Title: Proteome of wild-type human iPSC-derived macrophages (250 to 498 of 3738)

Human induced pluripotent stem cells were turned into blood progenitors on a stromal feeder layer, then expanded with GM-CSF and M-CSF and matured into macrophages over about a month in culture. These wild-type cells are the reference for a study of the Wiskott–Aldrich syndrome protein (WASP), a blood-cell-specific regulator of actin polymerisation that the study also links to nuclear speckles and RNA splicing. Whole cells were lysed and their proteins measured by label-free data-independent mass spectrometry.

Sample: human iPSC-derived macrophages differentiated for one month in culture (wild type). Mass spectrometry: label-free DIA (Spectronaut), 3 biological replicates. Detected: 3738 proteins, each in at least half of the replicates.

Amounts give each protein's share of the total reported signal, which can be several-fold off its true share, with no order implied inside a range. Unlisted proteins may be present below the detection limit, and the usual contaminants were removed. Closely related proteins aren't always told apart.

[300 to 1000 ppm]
gene	accession	name
ACAA1	P09110	3-ketoacyl-CoA thiolase, peroxisomal
ACADVL	P49748	Very long-chain specific acyl-CoA dehydrogenase, mitochondrial
ACAT1	P24752	Acetyl-CoA acetyltransferase, mitochondrial
ACOT13	Q9NPJ3	Acyl-coenzyme A thioesterase 13
ACP2	P11117	Lysosomal acid phosphatase
ACSL1	P33121	Long-chain-fatty-acid--CoA ligase 1
ACTA2	P62736	Actin, aortic smooth muscle
ACTR2	P61160	Actin-related protein 2
AHCY	P23526	Adenosylhomocysteinase
AIFM1	O95831	Apoptosis-inducing factor 1, mitochondrial
AK3	Q9UIJ7	GTP:AMP phosphotransferase AK3, mitochondrial
AKR1A1	P14550	Aldo-keto reductase family 1 member A1
ALDH9A1	P49189	4-trimethylaminobutyraldehyde dehydrogenase
ALOX5AP	P20292	Arachidonate 5-lipoxygenase-activating protein
ANP32A	P39687	Acidic leucine-rich nuclear phosphoprotein 32 family member A
ANXA6	P08133	Annexin A6
AP1B1	Q10567	AP-1 complex subunit beta-1
APMAP	Q9HDC9	Adipocyte plasma membrane-associated protein
APOBR	Q0VD83	Apolipoprotein B receptor
APOE	P02649	Apolipoprotein E
ARF3/ARF1	P61204	ADP-ribosylation factor 3
ARF4	P18085	ADP-ribosylation factor 4
ARHGAP25	P42331	Rho GTPase-activating protein 25
ARL6IP1	Q15041	ADP-ribosylation factor-like protein 6-interacting protein 1
ARL8B	Q9NVJ2	ADP-ribosylation factor-like protein 8B
ATIC	P31939	Bifunctional purine biosynthesis protein ATIC
ATP2A2	P16615	Sarcoplasmic/endoplasmic reticulum calcium ATPase 2
ATP5F1E/ATP5F1EP2	P56381	ATP synthase F(1) complex subunit epsilon, mitochondrial
ATP5MG	O75964	ATP synthase F(0) complex subunit g, mitochondrial
ATP5PB	P24539	ATP synthase peripheral stalk subunit b, mitochondrial
ATP6V0A1	Q93050	V-type proton ATPase 116 kDa subunit a 1
ATP6V0D1	P61421	V-type proton ATPase subunit d 1
ATP6V0D2	Q8N8Y2	V-type proton ATPase subunit d 2
ATP6V1C1	P21283	V-type proton ATPase subunit C 1
ATP6V1G1	O75348	V-type proton ATPase subunit G 1
BCAT1	P54687	Branched-chain-amino-acid aminotransferase, cytosolic
BLVRA	P53004	Biliverdin reductase A
BLVRB	P30043	Flavin reductase (NADPH)
BSG	P35613	Basigin
CAPN1	P07384	Calpain-1 catalytic subunit
CBR1	P16152	Carbonyl reductase [NADPH] 1
CCT3	P49368	T-complex protein 1 subunit gamma
CCT8	P50990	T-complex protein 1 subunit theta
CDC42	P60953	Cell division control protein 42 homolog
CLTA	P09496	Clathrin light chain A
COLGALT1	Q8NBJ5	Procollagen galactosyltransferase 1
CORO1A	P31146	Coronin-1A
COX4I1	P13073	Cytochrome c oxidase subunit 4 isoform 1, mitochondrial
COX5A	P20674	Cytochrome c oxidase subunit 5A, mitochondrial
COX5B	P10606	Cytochrome c oxidase subunit 5B, mitochondrial
COX6C	P09669	Cytochrome c oxidase subunit 6C
CS	O75390	Citrate synthase, mitochondrial
CYB5R1	Q9UHQ9	NADH-cytochrome b5 reductase 1
CYBB	P04839	NADPH oxidase 2
CYC1	P08574	Cytochrome c1, heme protein, mitochondrial
CYCS	P99999	Cytochrome c
CYFIP1	Q7L576	Cytoplasmic FMR1-interacting protein 1
DAD1	P61803	Dolichyl-diphosphooligosaccharide--protein glycosyltransferase subunit DAD1
DARS1	P14868	Aspartate--tRNA ligase, cytoplasmic
DDB1	Q16531	DNA damage-binding protein 1
DDT	P30046	D-dopachrome decarboxylase
DHCR24	Q15392	Delta(24)-sterol reductase
DLD	P09622	Dihydrolipoyl dehydrogenase, mitochondrial
DPYSL2	Q16555	Dihydropyrimidinase-related protein 2
EEF1A2	Q05639	Elongation factor 1-alpha 2
EEF1B2	P24534	Elongation factor 1-beta
EEF1D	P29692	Elongation factor 1-delta
EEF1G	P26641	Elongation factor 1-gamma
EFHD2	Q96C19	EF-hand domain-containing protein D2
EIF5A	P63241	Eukaryotic translation initiation factor 5A-1
ERO1A	Q96HE7	ERO1-like protein alpha
ERP29	P30040	Endoplasmic reticulum resident protein 29
ERP44	Q9BS26	Endoplasmic reticulum resident protein 44
ETFA	P13804	Electron transfer flavoprotein subunit alpha, mitochondrial
ETFB	P38117	Electron transfer flavoprotein subunit beta
ETHE1	O95571	Persulfide dioxygenase ETHE1, mitochondrial
FDX1	P10109	Adrenodoxin, mitochondrial
FERMT1	Q9BQL6	Fermitin family homolog 1
FKBP1A	P62942	Peptidyl-prolyl cis-trans isomerase FKBP1A
FKBP2	P26885	Peptidyl-prolyl cis-trans isomerase FKBP2
FLNB	O75369	Filamin-B
GAA	P10253	Lysosomal alpha-glucosidase
GANAB	Q14697	Neutral alpha-glucosidase AB
GCLC	P48506	Glutamate--cysteine ligase catalytic subunit
GLRX	P35754	Glutaredoxin-1
GNAI2	P04899	Guanine nucleotide-binding protein G(i) subunit alpha-2
GNG10	P50151	Guanine nucleotide-binding protein G(I)/G(S)/G(O) subunit gamma-10
GPD2	P43304	Glycerol-3-phosphate dehydrogenase, mitochondrial
GRB2	P62993	Growth factor receptor-bound protein 2
GSDME	O60443	Gasdermin-E
GSTK1	Q9Y2Q3	Glutathione S-transferase kappa 1
H2AC7	P20671	Histone H2A type 1-D
HCLS1	P14317	Hematopoietic lineage cell-specific protein
HEBP1	Q9NRV9	Heme-binding protein 1
HLA-C	P10321	HLA class I histocompatibility antigen, C alpha chain
HNRNPC	P07910	Heterogeneous nuclear ribonucleoproteins C1/C2
HNRNPDL	O14979	Heterogeneous nuclear ribonucleoprotein D-like
HNRNPH1	P31943	Heterogeneous nuclear ribonucleoprotein H
HNRNPU	Q00839	Heterogeneous nuclear ribonucleoprotein U
HPCAL1	P37235	Hippocalcin-like protein 1
HSP90AB2P	Q58FF8	Putative heat shock protein HSP 90-beta 2
HSPA1A/HSPA1B	P0DMV8	Heat shock 70 kDa protein 1A
HSPA4L	O95757	Heat shock 70 kDa protein 4L
IARS1	P41252	Isoleucine--tRNA ligase, cytoplasmic
IDH3A	P50213	Isocitrate dehydrogenase [NAD] subunit alpha, mitochondrial
IFI30	P13284	Gamma-interferon-inducible lysosomal thiol reductase
IMMT	Q16891	MICOS complex subunit MIC60
IQGAP2	Q13576	Ras GTPase-activating-like protein IQGAP2
ITGB5	P18084	Integrin beta-5
KCTD12	Q96CX2	BTB/POZ domain-containing protein KCTD12
KPNB1	Q14974	Importin subunit beta-1
LACTB	P83111	Serine beta-lactamase-like protein LACTB, mitochondrial
LAMTOR3	Q9UHA4	Ragulator complex protein LAMTOR3
LGALS9	O00182	Galectin-9
LMAN2	Q12907	Vesicular integral-membrane protein VIP36
LMNA	P02545	Prelamin-A/C
LONP1	P36776	Lon protease homolog, mitochondrial
LRRC59	Q96AG4	Leucine-rich repeat-containing protein 59
LTA4H	P09960	Leukotriene A-4 hydrolase
MBOAT7	Q96N66	Membrane-bound acylglycerophosphatidylinositol O-acyltransferase MBOAT7
ME2	P23368	NAD-dependent malic enzyme, mitochondrial
MTCH2	Q9Y6C9	Mitochondrial carrier homolog 2
MTHFD1	P11586	C-1-tetrahydrofolate synthase, cytoplasmic
MYDGF	Q969H8	Myeloid-derived growth factor
MYH14	Q7Z406	Myosin-14
MYOF	Q9NZM1	Myoferlin
NAGA	P17050	Alpha-N-acetylgalactosaminidase
NANS	Q9NR45	N-acetylneuraminate-9-phosphate synthase
NAPA	P54920	Alpha-soluble NSF attachment protein
NAT10	Q9H0A0	RNA cytidine acetyltransferase
NCF2	P19878	Neutrophil cytosol factor 2
NCL	P19338	Nucleolin
NMES1	Q9C002	Normal mucosa of esophagus-specific gene 1 protein
NPEPPS	P55786	Puromycin-sensitive aminopeptidase
NSF	P46459	Vesicle-fusing ATPase
OGDH	Q02218	2-oxoglutarate dehydrogenase complex component E1
PABPC1	P11940	Polyadenylate-binding protein 1
PAFAH1B2	P68402	Platelet-activating factor acetylhydrolase IB subunit alpha2
PDHA1	P08559	Pyruvate dehydrogenase E1 component subunit alpha, somatic form, mitochondrial
PDHB	P11177	Pyruvate dehydrogenase E1 component subunit beta, mitochondrial
PDIA4	P13667	Protein disulfide-isomerase A4
PDIA6	Q15084	Protein disulfide-isomerase A6
PEBP1	P30086	Phosphatidylethanolamine-binding protein 1
PEPD	P12955	Xaa-Pro dipeptidase
PFKL	P17858	ATP-dependent 6-phosphofructokinase, liver type
PGM2	Q96G03	Phosphopentomutase
PI4K2A	Q9BTU6	Phosphatidylinositol 4-kinase type 2-alpha
PLBD2	Q8NHP8	Putative phospholipase B-like 2
PLEC	Q15149	Plectin
PLEK	P08567	Pleckstrin
PLEKHO2	Q8TD55	Pleckstrin homology domain-containing family O member 2
PLS1	Q14651	Plastin-1
POTEE	Q6S8J3	POTE ankyrin domain family member E
PPA2	Q9H2U2	Inorganic pyrophosphatase 2, mitochondrial
PPP2R1A	P30153	Serine/threonine-protein phosphatase 2A 65 kDa regulatory subunit A alpha isoform
PRDX2	P32119	Peroxiredoxin-2
PRDX4	Q13162	Peroxiredoxin-4
PRDX5	P30044	Peroxiredoxin-5, mitochondrial
PRKCSH	P14314	Glucosidase 2 subunit beta
PSMA1	P25786	Proteasome subunit alpha type-1
PSMA3	P25788	Proteasome subunit alpha type-3
PSMA6	P60900	Proteasome subunit alpha type-6
PSMB6	P28072	Proteasome subunit beta type-6
PSME1	Q06323	Proteasome activator complex subunit 1
PTMA	P06454	Prothymosin alpha
RAB1A	P62820	Ras-related protein Rab-1A
RAB5C	P51148	Ras-related protein Rab-5C
RAN	P62826	GTP-binding nuclear protein Ran
RAP2C	Q9Y3L5	Ras-related protein Rap-2c
REEP5	Q00765	Receptor expression-enhancing protein 5
RNPEP	Q9H4A4	Aminopeptidase B
RPL10A	P62906	Large ribosomal subunit protein uL1
RPL12	P30050	Large ribosomal subunit protein uL11
RPL14	P50914	Large ribosomal subunit protein eL14
RPL15	P61313	Large ribosomal subunit protein eL15
RPL17	P18621	Large ribosomal subunit protein uL22
RPL23	P62829	Large ribosomal subunit protein uL14
RPL27	P61353	Large ribosomal subunit protein eL27
RPL3	P39023	Large ribosomal subunit protein uL3
RPL31	P62899	Large ribosomal subunit protein eL31
RPL34	P49207	Large ribosomal subunit protein eL34
RPL36	Q9Y3U8	Large ribosomal subunit protein eL36
RPL4	P36578	Large ribosomal subunit protein uL4
RPL7	P18124	Large ribosomal subunit protein uL30
RPL7A	P62424	Large ribosomal subunit protein eL8
RPL8	P62917	Large ribosomal subunit protein uL2
RPLP0	P05388	Large ribosomal subunit protein uL10
RPLP2	P05387	Large ribosomal subunit protein P2
RPN1	P04843	Dolichyl-diphosphooligosaccharide--protein glycosyltransferase subunit 1
RPN2	P04844	Dolichyl-diphosphooligosaccharide--protein glycosyltransferase subunit 2
RPS11	P62280	Small ribosomal subunit protein uS17
RPS12	P25398	Small ribosomal subunit protein eS12
RPS13	P62277	Small ribosomal subunit protein uS15
RPS15A	P62244	Small ribosomal subunit protein uS8
RPS16	P62249	Small ribosomal subunit protein uS9
RPS18	P62269	Small ribosomal subunit protein uS13
RPS19	P39019	Small ribosomal subunit protein eS19
RPS2	P15880	Small ribosomal subunit protein uS5
RPS20	P60866	Small ribosomal subunit protein uS10
RPS21	P63220	Small ribosomal subunit protein eS21
RPS26	P62854	Small ribosomal subunit protein eS26
RPS3A	P61247	Small ribosomal subunit protein eS1
RPS4X	P62701	Small ribosomal subunit protein eS4, X isoform
RPS7	P62081	Small ribosomal subunit protein eS7
RPS8	P62241	Small ribosomal subunit protein eS8
RPSA	P08865	Small ribosomal subunit protein uS2
RRBP1	Q9P2E9	Ribosome-binding protein 1
SAMHD1	Q9Y3Z3	Deoxynucleoside triphosphate triphosphohydrolase SAMHD1
SCP2	P22307	Sterol carrier protein 2
SDHA	P31040	Succinate dehydrogenase [ubiquinone] flavoprotein subunit, mitochondrial
SDHB	P21912	Succinate dehydrogenase [ubiquinone] iron-sulfur subunit, mitochondrial
SEC11A	P67812	Signal peptidase complex catalytic subunit SEC11A
SEC22B	O75396	Vesicle-trafficking protein SEC22b
SEPTIN9	Q9UHD8	Septin-9
SERPINB1	P30740	Leukocyte elastase inhibitor
SERPINB6	P35237	Serpin B6
SHMT2	P34897	Serine hydroxymethyltransferase, mitochondrial
SLC16A3	O15427	Monocarboxylate transporter 4
SLC25A11	Q02978	Mitochondrial 2-oxoglutarate/malate carrier protein
SLC25A24	Q6NUK1	Mitochondrial adenyl nucleotide antiporter SLC25A24
SLC25A4	P12235	ADP/ATP translocase 1
SLC3A2	P08195	Amino acid transporter heavy chain SLC3A2
SND1	Q7KZF4	Staphylococcal nuclease domain-containing protein 1
SNX1	Q13596	Sorting nexin-1
SNX3	O60493	Sorting nexin-3
ST13	P50502	Hsc70-interacting protein
STX7	O15400	Syntaxin-7
TALDO1	P37837	Transaldolase
TKT	P29401	Transketolase
TMEM109	Q9BVC6	Voltage-gated monoatomic cation channel TMEM109
TMEM33	P57088	Transmembrane protein 33
TOMM40	O96008	Mitochondrial import receptor subunit TOM40 homolog
TPM4	P67936	Tropomyosin alpha-4 chain
TRPV2	Q9Y5S1	Transient receptor potential cation channel subfamily V member 2
TUBB1	Q9H4B7	Tubulin beta-1 chain
TUBB6	Q9BUF5	Tubulin beta-6 chain
TXNDC17	Q9BRA2	Thioredoxin domain-containing protein 17
TXNDC5	Q8NBS9	Thioredoxin domain-containing protein 5
UBE2N	P61088	Ubiquitin-conjugating enzyme E2 N
UQCRFS1	P47985	Cytochrome b-c1 complex subunit Rieske, mitochondrial
USO1	O60763	General vesicular transport factor p115
VAMP8	Q9BV40	Vesicle-associated membrane protein 8
VAPA	Q9P0L0	Vesicle-associated membrane protein-associated protein A
VASP	P50552	Vasodilator-stimulated phosphoprotein
VCL	P18206	Vinculin
VKORC1	Q9BQB6	Vitamin K epoxide reductase complex subunit 1
VPS26A	O75436	Vacuolar protein sorting-associated protein 26A
YWHAE	P62258	14-3-3 protein epsilon
YWHAG	P61981	14-3-3 protein gamma